## PPP1R2C (Protein phosphatase inhibitor 2 family member C) in Homo sapiens

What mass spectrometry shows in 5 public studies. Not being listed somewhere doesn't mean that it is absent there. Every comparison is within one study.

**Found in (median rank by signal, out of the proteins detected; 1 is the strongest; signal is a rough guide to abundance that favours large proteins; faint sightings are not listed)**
- sperm: rank 2700 of 5000 (3 studies, 2200 to 4700)
- testis: rank 3400 of 5700 (1 study)

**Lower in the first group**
- iPSC 201B7 vs parental dermal fibroblasts — human induced pluripotent stem cells 201B7 vs human dermal fibroblasts HDF1388 in culture — quantified only in Fibroblasts (n=3)